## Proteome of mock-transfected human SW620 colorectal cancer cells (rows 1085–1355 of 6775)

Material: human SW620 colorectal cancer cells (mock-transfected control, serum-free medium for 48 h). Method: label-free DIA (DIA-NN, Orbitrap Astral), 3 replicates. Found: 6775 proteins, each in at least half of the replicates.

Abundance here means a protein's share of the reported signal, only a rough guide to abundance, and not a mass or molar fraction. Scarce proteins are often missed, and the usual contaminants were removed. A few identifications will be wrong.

| gene name | protein name | abundance (%) | seen in |
| --- | --- | --- | --- |
| MYG1 | MYG1 exonuclease | 0.016 | 3/3 |
| LIN7C | Protein lin-7 homolog C | 0.016 | 3/3 |
| AGK | Acylglycerol kinase, mitochondrial | 0.016 | 3/3 |
| USO1 | General vesicular transport factor p115 | 0.016 | 3/3 |
| CFDP1 | Craniofacial development protein 1 | 0.016 | 3/3 |
| RCC1 | Regulator of chromosome condensation | 0.016 | 3/3 |
| NOP58 | Nucleolar protein 58 | 0.016 | 3/3 |
| RPS6KA3 | Ribosomal protein S6 kinase alpha-3 | 0.016 | 3/3 |
| SNRPA | U1 small nuclear ribonucleoprotein A | 0.016 | 3/3 |
| CFAP20 | Cilia- and flagella-associated protein 20 | 0.016 | 3/3 |
| DOLPP1 | Dolichyldiphosphatase 1 | 0.016 | 3/3 |
| TRIM25 | E3 ubiquitin/ISG15 ligase TRIM25 | 0.016 | 3/3 |
| SLC25A10 | Mitochondrial dicarboxylate carrier | 0.016 | 3/3 |
| RAB5B | Ras-related protein Rab-5B | 0.016 | 3/3 |
| CEP290 | Centrosomal protein of 290 kDa | 0.016 | 2/3 |
| CKAP5 | Cytoskeleton-associated protein 5 | 0.016 | 3/3 |
| NDUFS1 | NADH-ubiquinone oxidoreductase 75 kDa subunit, mitochondrial | 0.016 | 3/3 |
| ARL8B | ADP-ribosylation factor-like protein 8B | 0.016 | 3/3 |
| MTHFD1L | Monofunctional C1-tetrahydrofolate synthase, mitochondrial | 0.016 | 3/3 |
| PRRC2B | Protein PRRC2B | 0.016 | 3/3 |
| AK1 | Adenylate kinase isoenzyme 1 | 0.016 | 3/3 |
| PITPNB | Phosphatidylinositol transfer protein beta isoform | 0.016 | 3/3 |
| ASH1L | Histone-lysine N-methyltransferase ASH1L | 0.016 | 3/3 |
| TIMM44 | Mitochondrial import inner membrane translocase subunit TIM44 | 0.016 | 3/3 |
| PTPN21 | Tyrosine-protein phosphatase non-receptor type 21 | 0.016 | 3/3 |
| MRPL58 | Large ribosomal subunit protein mL62 | 0.016 | 3/3 |
| SEPTIN7 | Septin-7 | 0.016 | 3/3 |
| NDUFV1 | NADH dehydrogenase [ubiquinone] flavoprotein 1, mitochondrial | 0.016 | 3/3 |
| TMED7 | Transmembrane emp24 domain-containing protein 7 | 0.016 | 3/3 |
| NDUFS2 | NADH dehydrogenase [ubiquinone] iron-sulfur protein 2, mitochondrial | 0.016 | 3/3 |
| ARHGEF1 | Rho guanine nucleotide exchange factor 1 | 0.016 | 3/3 |
| SLC25A24 | Mitochondrial adenyl nucleotide antiporter SLC25A24 | 0.016 | 3/3 |
| BRIX1 | Ribosome biogenesis protein BRX1 homolog | 0.016 | 3/3 |
| THEM6 | Protein THEM6 | 0.016 | 3/3 |
| TOMM34 | Mitochondrial import receptor subunit TOM34 | 0.016 | 3/3 |
| MIF | Macrophage migration inhibitory factor | 0.016 | 3/3 |
| TFG | Protein TFG | 0.016 | 3/3 |
| PLIN3 | Perilipin-3 | 0.016 | 3/3 |
| AKR7A2 | Aflatoxin B1 aldehyde reductase member 2 | 0.016 | 3/3 |
| TXNDC12 | Thioredoxin domain-containing protein 12 | 0.016 | 3/3 |
| MYH10 | Myosin-10 | 0.016 | 3/3 |
| LUC7L3 | Luc7-like protein 3 | 0.016 | 3/3 |
| ARPC5L | Actin-related protein 2/3 complex subunit 5-like protein | 0.016 | 3/3 |
| EMC6 | ER membrane protein complex subunit 6 | 0.016 | 3/3 |
| MTREX | Exosome RNA helicase MTR4 | 0.016 | 3/3 |
| HDHD5 | Haloacid dehalogenase-like hydrolase domain-containing 5 | 0.016 | 3/3 |
| HMGB3 | High mobility group protein B3 | 0.016 | 3/3 |
| SLC25A1 | Tricarboxylate transport protein, mitochondrial | 0.016 | 3/3 |
| TXLNA | Alpha-taxilin | 0.016 | 3/3 |
| ALDH9A1 | 4-trimethylaminobutyraldehyde dehydrogenase | 0.016 | 3/3 |
| WARS1 | Tryptophan--tRNA ligase, cytoplasmic | 0.016 | 3/3 |
| THOP1 | Thimet oligopeptidase | 0.016 | 3/3 |
| CDK2 | Cyclin-dependent kinase 2 | 0.016 | 3/3 |
| MANF | Mesencephalic astrocyte-derived neurotrophic factor | 0.016 | 3/3 |
| BOLA2 | BolA-like protein 2 | 0.016 | 3/3 |
| USP7 | Ubiquitin carboxyl-terminal hydrolase 7 | 0.016 | 3/3 |
| RRP1B | Ribosomal RNA processing protein 1 homolog B | 0.016 | 3/3 |
| CUL4B | Cullin-4B | 0.016 | 3/3 |
| SRP54 | Signal recognition particle subunit SRP54 | 0.016 | 3/3 |
| CIAPIN1 | Anamorsin | 0.016 | 3/3 |
| CTNND1 | Catenin delta-1 | 0.016 | 3/3 |
| CORO1C | Coronin-1C | 0.016 | 3/3 |
| GALE | UDP-glucose 4-epimerase | 0.016 | 3/3 |
| RFC4 | Replication factor C subunit 4 | 0.015 | 3/3 |
| HDAC2 | Histone deacetylase 2 | 0.015 | 3/3 |
| EIF1B/EIF1 | Eukaryotic translation initiation factor 1b | 0.015 | 3/3 |
| RFC5 | Replication factor C subunit 5 | 0.015 | 3/3 |
| PSMG2 | Proteasome assembly chaperone 2 | 0.015 | 3/3 |
| PSPC1 | Paraspeckle component 1 | 0.015 | 3/3 |
| HK1 | Hexokinase-1 | 0.015 | 3/3 |
| HPCAL1 | Hippocalcin-like protein 1 | 0.015 | 3/3 |
| YKT6 | Synaptobrevin homolog YKT6 | 0.015 | 3/3 |
| ACAA2 | 3-ketoacyl-CoA thiolase, mitochondrial | 0.015 | 3/3 |
| GSN | Gelsolin | 0.015 | 3/3 |
| SLC25A4 | ADP/ATP translocase 1 | 0.015 | 3/3 |
| ENAH | Protein enabled homolog | 0.015 | 3/3 |
| PREP | Prolyl endopeptidase | 0.015 | 3/3 |
| POLR1C | DNA-directed RNA polymerases I and III subunit RPAC1 | 0.015 | 3/3 |
| PGM2 | Phosphopentomutase | 0.015 | 3/3 |
| SMARCA4 | SWI/SNF-related matrix-associated actin-dependent regulator of chromatin subfamily A member 4 | 0.015 | 3/3 |
| IVD | Isovaleryl-CoA dehydrogenase, mitochondrial | 0.015 | 3/3 |
| SUPV3L1 | ATP-dependent RNA helicase SUPV3L1, mitochondrial | 0.015 | 3/3 |
| ITGB1 | Integrin beta-1 | 0.015 | 3/3 |
| UBE2E3 | Ubiquitin-conjugating enzyme E2 E3 | 0.015 | 3/3 |
| YBX3 | Y-box-binding protein 3 | 0.015 | 3/3 |
| SRPRB | Signal recognition particle receptor subunit beta | 0.015 | 3/3 |
| LSM8 | U6 snRNA-associated Sm-like protein LSm8 | 0.015 | 3/3 |
| CAMK2D | Calcium/calmodulin-dependent protein kinase type II subunit delta | 0.015 | 3/3 |
| CHDH | Choline dehydrogenase, mitochondrial | 0.015 | 3/3 |
| RIOK1 | Serine/threonine-protein kinase RIO1 | 0.015 | 3/3 |
| BPNT1 | 3'(2'),5'-bisphosphate nucleotidase 1 | 0.015 | 3/3 |
| ATP5MJ | ATP synthase F(0) complex subunit j, mitochondrial | 0.015 | 3/3 |
| TM9SF2 | Transmembrane 9 superfamily member 2 | 0.015 | 3/3 |
| NCBP1 | Nuclear cap-binding protein subunit 1 | 0.015 | 3/3 |
| RAB2A | Ras-related protein Rab-2A | 0.015 | 3/3 |
| PYCR2 | Pyrroline-5-carboxylate reductase 2 | 0.015 | 3/3 |
| KRR1 | KRR1 small subunit processome component homolog | 0.015 | 3/3 |
| PTPN1 | Tyrosine-protein phosphatase non-receptor type 1 | 0.015 | 3/3 |
| PTPN11 | Tyrosine-protein phosphatase non-receptor type 11 | 0.015 | 3/3 |
| YARS2 | Tyrosine--tRNA ligase, mitochondrial | 0.015 | 3/3 |
| IPO4 | Importin-4 | 0.015 | 3/3 |
| NDUFB9 | NADH dehydrogenase [ubiquinone] 1 beta subcomplex subunit 9 | 0.015 | 3/3 |
| NDUFC2 | NADH dehydrogenase [ubiquinone] 1 subunit C2 | 0.015 | 3/3 |
| DPM1 | Dolichol-phosphate mannosyltransferase subunit 1 | 0.015 | 3/3 |
| IDE | Insulin-degrading enzyme | 0.015 | 3/3 |
| MOGS | Mannosyl-oligosaccharide glucosidase | 0.015 | 3/3 |
| EMD | Emerin | 0.015 | 3/3 |
| SQOR | Sulfide:quinone oxidoreductase, mitochondrial | 0.015 | 3/3 |
| PKP3 | Plakophilin-3 | 0.015 | 3/3 |
| DNAJA1 | DnaJ homolog subfamily A member 1 | 0.015 | 3/3 |
| NT5C3A | Cytosolic 5'-nucleotidase 3A | 0.015 | 3/3 |
| RPRD1B | Regulation of nuclear pre-mRNA domain-containing protein 1B | 0.015 | 3/3 |
| MCCC2 | Methylcrotonoyl-CoA carboxylase beta chain, mitochondrial | 0.015 | 3/3 |
| PPP2R2A | Serine/threonine-protein phosphatase 2A 55 kDa regulatory subunit B alpha isoform | 0.015 | 3/3 |
| TMA16 | Translation machinery-associated protein 16 | 0.015 | 3/3 |
| XPOT | Exportin-T | 0.015 | 3/3 |
| AGPS | Alkyldihydroxyacetonephosphate synthase, peroxisomal | 0.015 | 3/3 |
| SAFB | Scaffold attachment factor B1 | 0.015 | 3/3 |
| HTATSF1 | 17S U2 SnRNP complex component HTATSF1 | 0.014 | 3/3 |
| ECHS1 | Enoyl-CoA hydratase, mitochondrial | 0.014 | 3/3 |
| SLC35B2 | Adenosine 3'-phospho 5'-phosphosulfate transporter 1 | 0.014 | 3/3 |
| PDXK | Pyridoxal kinase | 0.014 | 3/3 |
| RO60 | RNA-binding protein RO60 | 0.014 | 3/3 |
| NCLN | BOS complex subunit NCLN | 0.014 | 3/3 |
| OSBPL3 | Oxysterol-binding protein-related protein 3 | 0.014 | 3/3 |
| SART3 | Spliceosome associated factor 3, U4/U6 recycling protein | 0.014 | 3/3 |
| SMC1A | Structural maintenance of chromosomes protein 1A | 0.014 | 3/3 |
| RAD23A | UV excision repair protein RAD23 homolog A | 0.014 | 3/3 |
| RPS6KA1 | Ribosomal protein S6 kinase alpha-1 | 0.014 | 3/3 |
| VPS4A | Vacuolar protein sorting-associated protein 4A | 0.014 | 3/3 |
| RAB11FIP1 | Rab11 family-interacting protein 1 | 0.014 | 3/3 |
| MRPS16 | Small ribosomal subunit protein bS16m | 0.014 | 3/3 |
| XPO5 | Exportin-5 | 0.014 | 3/3 |
| SUCLG2 | Succinate--CoA ligase [GDP-forming] subunit beta, mitochondrial | 0.014 | 3/3 |
| NUP85 | Nuclear pore complex protein Nup85 | 0.014 | 3/3 |
| VAPB | Vesicle-associated membrane protein-associated protein B/C | 0.014 | 3/3 |
| RRP12 | RRP12-like protein | 0.014 | 3/3 |
| MTX1 | Metaxin-1 | 0.014 | 3/3 |
| ACTL6A | Actin-like protein 6A | 0.014 | 3/3 |
| CNN2 | Calponin-2 | 0.014 | 3/3 |
| APIP | Methylthioribulose-1-phosphate dehydratase | 0.014 | 3/3 |
| NUMA1 | Nuclear mitotic apparatus protein 1 | 0.014 | 3/3 |
| IDH3B | Isocitrate dehydrogenase [NAD] subunit beta, mitochondrial | 0.014 | 3/3 |
| RAB21 | Ras-related protein Rab-21 | 0.014 | 3/3 |
| WDR18 | WD repeat-containing protein 18 | 0.014 | 3/3 |
| CLUH | Clustered mitochondria protein homolog | 0.014 | 3/3 |
| MTA2 | Metastasis-associated protein MTA2 | 0.014 | 3/3 |
| NDUFB10 | NADH dehydrogenase [ubiquinone] 1 beta subcomplex subunit 10 | 0.014 | 3/3 |
| RBM10 | RNA-binding protein 10 | 0.014 | 3/3 |
| BAG2 | BAG family molecular chaperone regulator 2 | 0.014 | 3/3 |
| UCHL5 | Ubiquitin carboxyl-terminal hydrolase isozyme L5 | 0.014 | 3/3 |
| PRKAR1A | cAMP-dependent protein kinase type I-alpha regulatory subunit | 0.014 | 3/3 |
| NUP98 | Nuclear pore complex protein Nup98-Nup96 | 0.014 | 3/3 |
| PACSIN2 | Protein kinase C and casein kinase substrate in neurons protein 2 | 0.014 | 3/3 |
| RDX | Radixin | 0.014 | 3/3 |
| TCERG1 | Transcription elongation regulator 1 | 0.014 | 3/3 |
| UMPS | Uridine 5'-monophosphate synthase | 0.014 | 3/3 |
| LMAN1 | Protein ERGIC-53 | 0.014 | 3/3 |
| NOMO1 | BOS complex subunit NOMO1 | 0.014 | 3/3 |
| GSTZ1 | Maleylacetoacetate isomerase | 0.014 | 3/3 |
| GAR1 | H/ACA ribonucleoprotein complex subunit 1 | 0.014 | 3/3 |
| DLD | Dihydrolipoyl dehydrogenase, mitochondrial | 0.014 | 3/3 |
| ARHGAP1 | Rho GTPase-activating protein 1 | 0.014 | 3/3 |
| UBE3A | Ubiquitin-protein ligase E3A | 0.014 | 3/3 |
| AP1M1 | AP-1 complex subunit mu-1 | 0.014 | 3/3 |
| NSF | Vesicle-fusing ATPase | 0.014 | 3/3 |
| ENO2 | Gamma-enolase | 0.014 | 3/3 |
| INF2 | Inverted formin-2 | 0.014 | 3/3 |
| ENOPH1 | Enolase-phosphatase E1 | 0.014 | 3/3 |
| CBR1 | Carbonyl reductase [NADPH] 1 | 0.014 | 3/3 |
| CRKL | Crk-like protein | 0.014 | 3/3 |
| TNS3 | Tensin-3 | 0.014 | 3/3 |
| TTYH3 | Protein tweety homolog 3 | 0.014 | 3/3 |
| XPO7 | Exportin-7 | 0.014 | 3/3 |
| ADO | 2-aminoethanethiol dioxygenase | 0.014 | 3/3 |
| CCDC124 | Coiled-coil domain-containing protein 124 | 0.014 | 3/3 |
| AKR1B1 | Aldo-keto reductase family 1 member B1 | 0.014 | 3/3 |
| AKAP17A | A-kinase anchor protein 17A | 0.014 | 3/3 |
| CELF1 | CUGBP Elav-like family member 1 | 0.014 | 3/3 |
| COPS4 | COP9 signalosome complex subunit 4 | 0.014 | 3/3 |
| TSNAX | Translin-associated protein X | 0.014 | 3/3 |
| PPME1 | Protein phosphatase methylesterase 1 | 0.014 | 3/3 |
| ACAD9 | Complex I assembly factor ACAD9, mitochondrial | 0.014 | 3/3 |
| MSI2 | RNA-binding protein Musashi homolog 2 | 0.013 | 3/3 |
| WDR12 | Ribosome biogenesis protein WDR12 | 0.013 | 3/3 |
| MYO1B | Unconventional myosin-Ib | 0.013 | 3/3 |
| RAB18 | Ras-related protein Rab-18 | 0.013 | 3/3 |
| NIBAN2 | Protein Niban 2 | 0.013 | 3/3 |
| HMGCS1 | Hydroxymethylglutaryl-CoA synthase, cytoplasmic | 0.013 | 3/3 |
| POLR2B | DNA-directed RNA polymerase II subunit RPB2 | 0.013 | 3/3 |
| HLA-B | HLA class I histocompatibility antigen, B alpha chain | 0.013 | 3/3 |
| CSDE1 | Cold shock domain-containing protein E1 | 0.013 | 3/3 |
| DYNC1LI2 | Cytoplasmic dynein 1 light intermediate chain 2 | 0.013 | 3/3 |
| RNF123 | E3 ubiquitin-protein ligase RNF123 | 0.013 | 3/3 |
| SLC43A3 | Equilibrative nucleobase transporter 1 | 0.013 | 3/3 |
| SPCS2 | Signal peptidase complex subunit 2 | 0.013 | 3/3 |
| SNW1 | SNW domain-containing protein 1 | 0.013 | 3/3 |
| MRPS23 | Small ribosomal subunit protein mS23 | 0.013 | 3/3 |
| NT5C | 5'(3')-deoxyribonucleotidase, cytosolic type | 0.013 | 3/3 |
| PUS1 | Pseudouridylate synthase 1 homolog | 0.013 | 3/3 |
| MRPS28 | Small ribosomal subunit protein bS1m | 0.013 | 3/3 |
| ACSL4 | Long-chain-fatty-acid--CoA ligase 4 | 0.013 | 3/3 |
| POFUT1 | GDP-fucose protein O-fucosyltransferase 1 | 0.013 | 3/3 |
| ERLIN2 | Erlin-2 | 0.013 | 3/3 |
| MRPS6 | Small ribosomal subunit protein bS6m | 0.013 | 3/3 |
| TBRG4 | FAST kinase domain-containing protein 4 | 0.013 | 3/3 |
| USP9X | Ubiquitin carboxyl-terminal hydrolase 9X | 0.013 | 3/3 |
| PNN | Pinin | 0.013 | 3/3 |
| PPP1R7 | Protein phosphatase 1 regulatory subunit 7 | 0.013 | 3/3 |
| EBNA1BP2 | Probable rRNA-processing protein EBP2 | 0.013 | 3/3 |
| NDUFA8 | NADH dehydrogenase [ubiquinone] 1 alpha subcomplex subunit 8 | 0.013 | 3/3 |
| RAB8A | Ras-related protein Rab-8A | 0.013 | 3/3 |
| GALNT7 | N-acetylgalactosaminyltransferase 7 | 0.013 | 3/3 |
| PES1 | Pescadillo homolog | 0.013 | 3/3 |
| CDV3 | Protein CDV3 homolog | 0.013 | 3/3 |
| PREB | Guanine nucleotide-exchange factor SEC12 | 0.013 | 3/3 |
| PFKL | ATP-dependent 6-phosphofructokinase, liver type | 0.013 | 3/3 |
| GIGYF2 | GRB10-interacting GYF protein 2 | 0.013 | 3/3 |
| TRIP11 | Thyroid receptor-interacting protein 11 | 0.013 | 3/3 |
| NUP133 | Nuclear pore complex protein Nup133 | 0.013 | 3/3 |
| RAB35 | Ras-related protein Rab-35 | 0.013 | 3/3 |
| MAPK14 | Mitogen-activated protein kinase 14 | 0.013 | 3/3 |
| PPT1 | Palmitoyl-protein thioesterase 1 | 0.013 | 3/3 |
| H1-10 | Histone H1.10 | 0.013 | 3/3 |
| TUBG1 | Tubulin gamma-1 chain | 0.013 | 3/3 |
| MRPL17 | Large ribosomal subunit protein bL17m | 0.013 | 3/3 |
| SEC13 | Protein SEC13 homolog | 0.013 | 3/3 |
| THUMPD1 | THUMP domain-containing protein 1 | 0.013 | 3/3 |
| NOC2L | Nucleolar complex protein 2 homolog | 0.013 | 3/3 |
| NCEH1 | Neutral cholesterol ester hydrolase 1 | 0.013 | 3/3 |
| LARP4 | La-related protein 4 | 0.013 | 3/3 |
| ATP6V1B2 | V-type proton ATPase subunit B, brain isoform | 0.013 | 3/3 |
| REXO2 | Oligoribonuclease, mitochondrial | 0.013 | 3/3 |
| PRPF38B | Pre-mRNA-splicing factor 38B | 0.013 | 3/3 |
| DNMT1 | DNA (cytosine-5)-methyltransferase 1 | 0.013 | 3/3 |
| BLVRA | Biliverdin reductase A | 0.013 | 3/3 |
| ARL6IP1 | ADP-ribosylation factor-like protein 6-interacting protein 1 | 0.013 | 3/3 |
| GSTK1 | Glutathione S-transferase kappa 1 | 0.013 | 3/3 |
| GRWD1 | Glutamate-rich WD repeat-containing protein 1 | 0.013 | 3/3 |
| PGM1 | Phosphoglucomutase-1 | 0.013 | 3/3 |
| DAP3 | Small ribosomal subunit protein mS29 | 0.013 | 3/3 |
| NUP210 | Nuclear pore membrane glycoprotein 210 | 0.013 | 3/3 |
| ECHDC1 | Ethylmalonyl-CoA decarboxylase | 0.013 | 3/3 |
| PPIL4 | Peptidyl-prolyl cis-trans isomerase-like 4 | 0.013 | 3/3 |
| CSTF1 | Cleavage stimulation factor subunit 1 | 0.013 | 3/3 |
| UGGT1 | UDP-glucose:glycoprotein glucosyltransferase 1 | 0.013 | 3/3 |
| AFG3L2 | Mitochondrial inner membrane m-AAA protease component AFG3L2 | 0.013 | 3/3 |
| SCCPDH | Saccharopine dehydrogenase-like oxidoreductase | 0.013 | 3/3 |
| SLC25A11 | Mitochondrial 2-oxoglutarate/malate carrier protein | 0.013 | 3/3 |
| GNL1 | Guanine nucleotide-binding protein-like 1 | 0.013 | 3/3 |
| CCDC6 | Coiled-coil domain-containing protein 6 | 0.013 | 3/3 |
| ACIN1 | Apoptotic chromatin condensation inducer in the nucleus | 0.013 | 3/3 |
| COA3 | Cytochrome c oxidase assembly factor 3 homolog, mitochondrial | 0.013 | 3/3 |
| PDCD6 | Programmed cell death protein 6 | 0.013 | 3/3 |
| BUD31 | Protein BUD31 homolog | 0.013 | 3/3 |
| CSNK1A1 | Casein kinase I isoform alpha | 0.013 | 3/3 |
| CHID1 | Chitinase domain-containing protein 1 | 0.012 | 3/3 |
| DR1 | Protein Dr1 | 0.012 | 3/3 |
| MCMBP | Mini-chromosome maintenance complex-binding protein | 0.012 | 3/3 |
| PRRC2C | Protein PRRC2C | 0.012 | 3/3 |
| ISOC1 | Isochorismatase domain-containing protein 1 | 0.012 | 3/3 |
| CKAP4 | Cytoskeleton-associated protein 4 | 0.012 | 3/3 |
| POLA2 | DNA polymerase alpha subunit B | 0.012 | 3/3 |
| LSM3 | U6 snRNA-associated Sm-like protein LSm3 | 0.012 | 3/3 |
| PGK2 | Phosphoglycerate kinase 2 | 0.012 | 3/3 |
| MISP | Mitotic interactor and substrate of PLK1 | 0.012 | 3/3 |
| CKB | Creatine kinase B-type | 0.012 | 3/3 |
| SCAF4 | SR-related and CTD-associated factor 4 | 0.012 | 3/3 |
| NUDT3 | Diphosphoinositol polyphosphate phosphohydrolase 1 | 0.012 | 3/3 |
| DDX18 | ATP-dependent RNA helicase DDX18 | 0.012 | 3/3 |
| CUL1 | Cullin-1 | 0.012 | 3/3 |